**Zymomonas mobilis Uncharacterized protein (ZMO1960)**

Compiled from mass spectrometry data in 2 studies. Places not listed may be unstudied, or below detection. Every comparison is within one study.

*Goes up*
• cellobiose-adapted growth vs glucose growth, in cell pellets of Zymomonas mobilis ZM4 expressing Caulobacter crescentus glycosyl hydrolase GH3: 2x (n=3)

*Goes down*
• 50% hydrolysate vs minimal medium, in Zymomonas mobilis ZM4 cultures grown anaerobically: 1.7x (n=3)
• 100% hydrolysate vs minimal medium, in Zymomonas mobilis ZM4 cultures grown anaerobically: 1.6x (n=3)